Proteome of wild-type Saccharomyces cerevisiae cells 8 hours into IME1-induced meiosis [1-242 of 3877]

Diploid baker's yeast cells of the S288c background were moved into potassium acetate sporulation medium to start meiosis. In these cells, the master meiotic transcription factor IME1 was driven from an estradiol-inducible promoter to make meiosis more synchronous, and whole cells were collected 8 hours after induction. This wild-type sample is the reference for a study of Kar4, the yeast counterpart of the mRNA methyltransferase subunit METTL14, which is needed for normal levels of several meiotic proteins.

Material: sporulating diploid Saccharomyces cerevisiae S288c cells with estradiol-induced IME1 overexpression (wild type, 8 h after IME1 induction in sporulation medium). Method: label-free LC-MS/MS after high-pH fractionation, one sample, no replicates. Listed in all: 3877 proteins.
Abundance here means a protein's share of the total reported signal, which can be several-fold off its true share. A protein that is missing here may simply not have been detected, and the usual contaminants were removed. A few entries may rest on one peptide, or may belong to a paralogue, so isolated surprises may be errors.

  TDH3, Glyceraldehyde-3-phosphate dehydrogenase 3; 2.3%
  TEF1, Elongation factor 1-alpha; 2.3%
  ENO2, Enolase 2; 2%
  PGK1, Phosphoglycerate kinase; 1.3%
  PDC1, Pyruvate decarboxylase isozyme 1; 1.3%
  HXK1, Hexokinase-1; 1.2%
  ATP2, ATP synthase subunit beta, mitochondrial; 1.1%
  ADH1, Alcohol dehydrogenase 1; 1.1%
  CDC19, Pyruvate kinase 1; 0.95%
  EFT1, Elongation factor 2; 0.84%
  FBA1, Fructose-bisphosphate aldolase; 0.78%
  GPM1, Phosphoglycerate mutase 1; 0.77%
  HSC82, ATP-dependent molecular chaperone HSC82; 0.73%
  ATP1, ATP synthase subunit alpha, mitochondrial; 0.69%
  FAS1, Fatty acid synthase subunit beta; 0.68%
  PCK1, Phosphoenolpyruvate carboxykinase (ATP); 0.66%
  ACC1, Acetyl-CoA carboxylase; 0.66%
  SSB1, Ribosome-associated molecular chaperone SSB1; 0.66%
  ACS1, Acetyl-coenzyme A synthetase 1; 0.65%
  YEF3, Elongation factor 3A; 0.64%
  ALD4, Potassium-activated aldehyde dehydrogenase, mitochondrial; 0.63%
  CIT1, Citrate synthase, mitochondrial; 0.62%
  ACT1, Actin; 0.61%
  FAS2, Fatty acid synthase subunit alpha; 0.56%
  RPL7B, Large ribosomal subunit protein uL30B; 0.56%
  ICL1, Isocitrate lyase; 0.56%
  MET6, 5-methyltetrahydropteroyltriglutamate--homocysteine methyltransferase; 0.55%
  POR1, Non-selective voltage-gated ion channel 1; 0.54%
  RPL3, Large ribosomal subunit protein uL3; 0.53%
  GLK1, Glucokinase-1; 0.53%
  RPS9B, Small ribosomal subunit protein uS4B; 0.51%
  RPS2, Small ribosomal subunit protein uS5; 0.5%
  HXK2, Hexokinase-2; 0.5%
  RPS18B; 0.49%
  ADH2, Alcohol dehydrogenase 2; 0.49%
  RPL2B, RPL2B SGDID:S000001280, Chr IX from 316768-316771,317172-317932, Genome Release 64-2-1, Verified ORF, Ribosomal 60S subunit protein L2B; 0.46%
  MLS1, Malate synthase 1; 0.44%
  RPL10, Large ribosomal subunit protein uL16; 0.44%
  VMA1, V-type proton ATPase catalytic subunit A; 0.42%
  YHB1, Flavohemoprotein; 0.41%
  HSP104, Heat shock protein 104; 0.4%
  HSP12, 12 kDa heat shock protein; 0.4%
  SSE1, Heat shock protein homolog SSE1; 0.39%
  RPS4A; 0.38%
  RPS7A, Small ribosomal subunit protein eS7A; 0.37%
  PGI1, Glucose-6-phosphate isomerase; 0.37%
  HHF1, Histone H4; 0.37%
  TIF1, ATP-dependent RNA helicase eIF4A; 0.36%
  ACO1, Aconitate hydratase, mitochondrial; 0.35%
  URA2, Multifunctional protein URA2; 0.34%
  RPL19A, RPL19A SGDID:S000002156, Chr II from 414753-414186,415261-415260, Genome Release 64-2-1, reverse complement, Verified ORF, Ribosomal 60S subunit protein L19A; 0.34%
  RPP0, Large ribosomal subunit protein uL10; 0.33%
  PET9, ADP,ATP carrier protein 2; 0.32%
  PSA1, Mannose-1-phosphate guanyltransferase; 0.32%
  TPI1, Triosephosphate isomerase; 0.31%
  TKL1, Transketolase 1; 0.31%
  RPL4B, Large ribosomal subunit protein uL4B; 0.31%
  CDC48, Cell division control protein 48; 0.31%
  RPS3, Small ribosomal subunit protein uS3; 0.3%
  ACH1, Acetyl-CoA hydrolase; 0.3%
  PFK1, ATP-dependent 6-phosphofructokinase subunit alpha; 0.29%
  RPS13, Small ribosomal subunit protein uS15; 0.29%
  KGD1, 2-oxoglutarate dehydrogenase, mitochondrial; 0.29%
  AHP1, Peroxiredoxin AHP1; 0.29%
  HSP60, Heat shock protein 60, mitochondrial; 0.29%
  PGM2, Phosphoglucomutase 2; 0.29%
  SSC1, Import motor subunit, mitochondrial; 0.29%
  RPS11A, RPS11A SGDID:S000002432, Chr IV from 491515-491559,491899-492324, Genome Release 64-2-1, Verified ORF, Protein component of the small (40S) ribosomal subunit; 0.29%
  CPA2, Carbamoyl phosphate synthase arginine-specific large chain; 0.28%
  SOD1, Superoxide dismutase [Cu-Zn]; 0.28%
  ILV5, Ketol-acid reductoisomerase, mitochondrial; 0.27%
  ENO1, Enolase 1; 0.27%
  ALD6, Magnesium-activated aldehyde dehydrogenase, cytosolic; 0.27%
  MDH2, Malate dehydrogenase, cytoplasmic; 0.27%
  QCR2, Cytochrome b-c1 complex subunit 2, mitochondrial; 0.27%
  RPS0A, Small ribosomal subunit protein uS2A; 0.26%
  RPS5, Small ribosomal subunit protein uS7; 0.26%
  MET17, Homocysteine/cysteine synthase; 0.26%
  PEP4, Saccharopepsin; 0.25%
  MDH1, Malate dehydrogenase, mitochondrial; 0.24%
  RPS1B, Small ribosomal subunit protein eS1B; 0.24%
  RPS6A; 0.24%
  RPL8A, Large ribosomal subunit protein eL8A; 0.23%
  IDH2, Isocitrate dehydrogenase [NAD] subunit 2, mitochondrial; 0.23%
  RPS16A, RPS16A SGDID:S000004751, Chr XIII from 551928-551951,552496-552903, Genome Release 64-2-1, Verified ORF, Protein component of the small (40S) ribosomal subunit; 0.23%
  RPS17A, Small ribosomal subunit protein eS17A; 0.23%
  ILS1, Isoleucine--tRNA ligase, cytoplasmic; 0.23%
  COR1, Cytochrome b-c1 complex subunit 1, mitochondrial; 0.22%
  YNK1, Nucleoside diphosphate kinase; 0.22%
  IDP2, Isocitrate dehydrogenase [NADP] cytoplasmic; 0.22%
  RPL20B, Large ribosomal subunit protein eL20B; 0.22%
  SHM2, Serine hydroxymethyltransferase, cytosolic; 0.22%
  CPR1, Peptidyl-prolyl cis-trans isomerase; 0.22%
  TRP5, Tryptophan synthase; 0.22%
  RPL9A, Large ribosomal subunit protein uL6A; 0.21%
  IDH1, Isocitrate dehydrogenase [NAD] subunit 1, mitochondrial; 0.21%
  PYC2, Pyruvate carboxylase 2; 0.21%
  RPL5, Large ribosomal subunit protein uL18; 0.21%
  HOM6, Homoserine dehydrogenase; 0.21%
  LPD1, Dihydrolipoyl dehydrogenase, mitochondrial; 0.21%
  RPL18A, RPL18A SGDID:S000005480, Chr XV from 93843-93395,94402-94291, Genome Release 64-2-1, reverse complement, Verified ORF, Ribosomal 60S subunit protein L18A; 0.21%
  RPL28, Large ribosomal subunit protein uL15; 0.21%
  RPS23B; 0.21%
  BMH1, Protein BMH1; 0.21%
  UBA1, Ubiquitin-activating enzyme E1 1; 0.21%
  FPR1, FK506-binding protein 1; 0.21%
  GPD1, Glycerol-3-phosphate dehydrogenase [NAD(+)] 1; 0.2%
  CYS4, Cystathionine beta-synthase; 0.2%
  RPL25, Large ribosomal subunit protein uL23; 0.2%
  ERG13, Hydroxymethylglutaryl-CoA synthase; 0.2%
  RPL26B, Large ribosomal subunit protein uL24B; 0.2%
  SAM2, S-adenosylmethionine synthase 2; 0.2%
  RPS22B, Small ribosomal subunit protein uS8B; 0.2%
  GUS1, Glutamate--tRNA ligase, cytoplasmic; 0.19%
  MCR1, NADH-cytochrome b5 reductase 2; 0.19%
  ASN2, Asparagine synthetase [glutamine-hydrolyzing] 2; 0.19%
  RPL27A, Large ribosomal subunit protein eL27A; 0.19%
  ARO1, Pentafunctional AROM polypeptide; 0.19%
  MIR1, Mitochondrial phosphate carrier protein; 0.19%
  TSA1, Peroxiredoxin TSA1; 0.19%
  DUG1, Cys-Gly metallodipeptidase DUG1; 0.19%
  SFC1, Succinate/fumarate mitochondrial transporter; 0.19%
  RPL24A, Large ribosomal subunit protein eL24A; 0.19%
  CAR2, Ornithine aminotransferase; 0.19%
  RPL31A, Large ribosomal subunit protein eL31A; 0.19%
  SAH1, Adenosylhomocysteinase; 0.18%
  SSZ1, Ribosome-associated complex subunit SSZ1; 0.18%
  SCP160, Protein SCP160; 0.18%
  CAR1, Arginase; 0.18%
  RPS20, Small ribosomal subunit protein uS10; 0.18%
  RPL23B, RPL23B SGDID:S000000919, Chr V from 396769-396810,397282-397653, Genome Release 64-2-1, Verified ORF, Ribosomal 60S subunit protein L23B; 0.18%
  RPS8B, RPS8B SGDID:S000000904, Chr V from 363100-363702, Genome Release 64-2-1, Verified ORF, Protein component of the small (40S) ribosomal subunit; 0.18%
  VMA2, V-type proton ATPase subunit B; 0.17%
  IPP1, Inorganic pyrophosphatase; 0.17%
  RPL11A, Large ribosomal subunit protein uL5A; 0.17%
  ADE3, C-1-tetrahydrofolate synthase, cytoplasmic; 0.17%
  RPL36B, Large ribosomal subunit protein eL36B; 0.17%
  RPS12, Small ribosomal subunit protein eS12; 0.17%
  RPL1A, RPL1A SGDID:S000006141, Chr XVI from 135790-136443, Genome Release 64-2-1, Verified ORF, Ribosomal 60S subunit protein L1A; 0.17%
  PBI2, PBI2 SGDID:S000004960, Chr XIV from 605384-605611, Genome Release 64-2-1, Verified ORF, Cytosolic inhibitor of vacuolar proteinase B (PRB1); 0.17%
  PMA1, Plasma membrane ATPase 1; 0.17%
  RPL14A, Large ribosomal subunit protein eL14A; 0.17%
  RPL33A, Large ribosomal subunit protein eL33A; 0.17%
  ADE17, Bifunctional purine biosynthesis protein ADE17; 0.17%
  RPL15A, Large ribosomal subunit protein eL15A; 0.17%
  LSP1, Sphingolipid long chain base-responsive protein LSP1; 0.16%
  GRS1, Glycine--tRNA ligase 1, mitochondrial; 0.16%
  ARA1, D-arabinose dehydrogenase [NAD(P)+] heavy chain; 0.16%
  PFK2, ATP-dependent 6-phosphofructokinase subunit beta; 0.16%
  INO1, Inositol-3-phosphate synthase; 0.16%
  SOD2, Superoxide dismutase [Mn], mitochondrial; 0.16%
  HIS4, Histidine biosynthesis trifunctional protein; 0.16%
  HYP2, Eukaryotic translation initiation factor 5A-1; 0.16%
  CDC60, Leucine--tRNA ligase, cytoplasmic; 0.15%
  RPL16B, Large ribosomal subunit protein uL13B; 0.15%
  PRC1, Carboxypeptidase Y; 0.15%
  RPP2B, Large ribosomal subunit protein P2B; 0.15%
  PNC1, Nicotinamidase; 0.15%
  RPS24B; 0.15%
  PST2, Protoplast secreted protein 2; 0.15%
  FAA1, Long-chain-fatty-acid--CoA ligase 1; 0.15%
  PDI1, Protein disulfide-isomerase; 0.15%
  VAS1, Valine--tRNA ligase, mitochondrial; 0.15%
  UGP1, UTP--glucose-1-phosphate uridylyltransferase; 0.15%
  RPL35A, RPL35A SGDID:S000002350, Chr IV from 117664-117666,118158-118517, Genome Release 64-2-1, Verified ORF, Ribosomal 60S subunit protein L35A; 0.15%
  LSC1, Succinate--CoA ligase [ADP-forming] subunit alpha, mitochondrial; 0.15%
  CHC1, Clathrin heavy chain; 0.14%
  IDP1, Isocitrate dehydrogenase [NADP], mitochondrial; 0.14%
  KRS1, Lysine--tRNA ligase, cytoplasmic; 0.14%
  HSP26, Heat shock protein 26; 0.14%
  ADK1, Adenylate kinase; 0.14%
  SSA2, Heat shock protein SSA2; 0.14%
  HSP78, Heat shock protein 78, mitochondrial; 0.14%
  ILV2, Acetolactate synthase catalytic subunit, mitochondrial; 0.14%
  ARO8, Aromatic/aminoadipate aminotransferase 1; 0.14%
  TPS1, Alpha,alpha-trehalose-phosphate synthase [UDP-forming] 56 kDa subunit; 0.14%
  ALA1, Alanine--tRNA ligase, mitochondrial; 0.14%
  RPL21B, Large ribosomal subunit protein eL21B; 0.14%
  YGP1, Protein YGP1; 0.14%
  PRX1, Peroxiredoxin PRX1, mitochondrial; 0.14%
  PIL1, Sphingolipid long chain base-responsive protein PIL1; 0.14%
  SES1, Serine--tRNA ligase, cytoplasmic; 0.14%
  ADO1, Adenosine kinase; 0.14%
  ADE57, Bifunctional purine biosynthetic protein ADE5,7; 0.13%
  RPL6B, Large ribosomal subunit protein eL6B; 0.13%
  GND1, 6-phosphogluconate dehydrogenase, decarboxylating 1; 0.13%
  KAR2, Endoplasmic reticulum chaperone BiP; 0.13%
  NDE1, External NADH-ubiquinone oxidoreductase 1, mitochondrial; 0.13%
  ERG10, Acetyl-CoA acetyltransferase; 0.13%
  AAT2, Aspartate aminotransferase, cytoplasmic; 0.13%
  CYS3, Cystathionine gamma-lyase; 0.13%
  RPL13B, Large ribosomal subunit protein eL13B; 0.13%
  OLA1, Obg-like ATPase 1; 0.13%
  SUB2, ATP-dependent RNA helicase SUB2; 0.13%
  GUA1, GMP synthase [glutamine-hydrolyzing]; 0.12%
  TUB2, Tubulin beta chain; 0.12%
  RPS31, Ubiquitin-ribosomal protein eS31 fusion protein; 0.12%
  RPL12A, RPL12A SGDID:S000000780, Chr V from 53218-52721, Genome Release 64-2-1, reverse complement, Verified ORF, Ribosomal 60S subunit protein L12A; 0.12%
  DED1, ATP-dependent RNA helicase DED1; 0.12%
  TAL1, Transaldolase; 0.12%
  DPS1, Aspartate--tRNA ligase, cytoplasmic; 0.12%
  TDH1, Glyceraldehyde-3-phosphate dehydrogenase 1; 0.12%
  TPS2, Trehalose-phosphatase; 0.12%
  ARO4, Phospho-2-dehydro-3-deoxyheptonate aldolase, tyrosine-inhibited; 0.12%
  COF1, Cofilin; 0.12%
  RPL22A, Large ribosomal subunit protein eL22A; 0.12%
  NOP1, rRNA 2'-O-methyltransferase fibrillarin; 0.12%
  VPS1, Vacuolar protein sorting-associated protein 1; 0.12%
  OM45, Mitochondrial outer membrane protein OM45; 0.12%
  RPS26A, Small ribosomal subunit protein eS26A; 0.12%
  YDR341C, Arginine--tRNA ligase, cytoplasmic; 0.12%
  ILV3, Dihydroxy-acid dehydratase, mitochondrial; 0.11%
  KAP123, Importin subunit beta-4; 0.11%
  FUM1, Fumarate hydratase, mitochondrial; 0.11%
  LSC2, Succinate--CoA ligase [ADP-forming] subunit beta, mitochondrial; 0.11%
  TSL1, Trehalose synthase complex regulatory subunit TSL1; 0.11%
  RPS7B, Small ribosomal subunit protein eS7B; 0.11%
  STM1, Suppressor protein STM1; 0.11%
  ADE6, Phosphoribosylformylglycinamidine synthase; 0.11%
  PAA1, Polyamine N-acetyltransferase 1; 0.11%
  PDB1, Pyruvate dehydrogenase E1 component subunit beta, mitochondrial; 0.11%
  APE3, Aminopeptidase Y; 0.1%
  LEU4, 2-isopropylmalate synthase; 0.1%
  AIM17, Probable oxidoreductase AIM17; 0.1%
  RPL34B, Large ribosomal subunit protein eL34B; 0.1%
  DAK1, Dihydroxyacetone kinase 1; 0.1%
  RPS21B, Small ribosomal subunit protein eS21B; 0.1%
  ASC1, Small ribosomal subunit protein RACK1; 0.1%
  RTC3, Restriction of telomere capping protein 3; 0.1%
  MSC1, Meiotic sister chromatid recombination protein 1; 0.1%
  CLU1, Clustered mitochondria protein 1; 0.1%
  RNR4, Ribonucleoside-diphosphate reductase small chain 2; 0.1%
  APE2, Aminopeptidase 2, mitochondrial; 0.1%
  TEF4, Elongation factor 1-gamma 2; 0.1%
  CAT2, Carnitine O-acetyltransferase, mitochondrial; 0.099%
  RPS19B, Small ribosomal subunit protein eS19B; 0.099%
  CIT2, Citrate synthase, peroxisomal; 0.099%
  RPL39, Large ribosomal subunit protein eL39; 0.098%
  THS1, Threonine--tRNA ligase, cytoplasmic; 0.098%
  NDI1, Rotenone-insensitive NADH-ubiquinone oxidoreductase, mitochondrial; 0.098%
  PRB1, Cerevisin; 0.098%
  ADE12, Adenylosuccinate synthetase; 0.097%

Glycolytic enzymes, translation elongation factors and ATP synthase subunits lead the list, as expected for a whole yeast cell extract. Enzymes of acetate use rank highly: acetyl-CoA synthetase ACS1, the glyoxylate-cycle enzymes ICL1 and MLS1, and the gluconeogenic enzyme PCK1. This fits cells living on acetate as their main carbon source during sporulation.